Complement C3 (C3) in Canis lupus [F1PGM1]

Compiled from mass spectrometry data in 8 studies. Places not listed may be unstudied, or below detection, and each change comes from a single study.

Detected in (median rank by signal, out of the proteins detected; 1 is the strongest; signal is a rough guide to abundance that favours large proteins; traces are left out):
blood plasma; no. 4 of 220 (1 study)
mammary tumor; no. 17 of 2000 (1 study)
cerebrospinal fluid; no. 17 of 1000 (1 study)
mammary gland stroma; no. 44 of 160 (1 study)
bone; no. 63 of 110 (1 study)

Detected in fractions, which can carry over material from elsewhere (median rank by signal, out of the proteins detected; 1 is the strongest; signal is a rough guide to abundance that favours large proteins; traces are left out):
blood serum, depleted of abundant proteins; no. 2 of 370 (1 study)
cerebrospinal fluid, SEC fraction 4; no. 6 of 1100 (1 study)
cerebrospinal fluid, extracellular vesicles; no. 8 of 1300 (1 study)
cerebrospinal fluid, SEC fraction 5; no. 9 of 1200 (1 study)
cerebrospinal fluid, depleted of abundant proteins; no. 19 of 1100 (1 study)
adipose-derived mesenchymal stem cells, culture medium; no. 49 of 770 (1 study)
proximal colon, mucus; no. 320 of 3200 (1 study)
distal colon, mucus; no. 350 of 3600 (1 study)
cecum, mucus; no. 330 of 2700 (1 study)
duodenum, mucus; no. 430 of 3300 (1 study)
ileum, mucus; no. 560 of 3100 (1 study)
jejunum, mucus; no. 720 of 3500 (1 study)

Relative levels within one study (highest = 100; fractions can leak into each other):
fractions of cerebrospinal fluid: SEC fraction 4 100, extracellular vesicles 73, whole 63, SEC fraction 5 63, down to depleted of abundant proteins 47

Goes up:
albumin-depleted serum of dogs with precursor-targeted immune-mediated anemia | after splenectomy vs before splenectomy | 1.8-fold (n=4)

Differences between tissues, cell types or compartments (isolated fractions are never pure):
pooled cerebrospinal fluid from dogs | SEC fraction 3 vs SEC fraction 4 | 2-fold lower (n=3)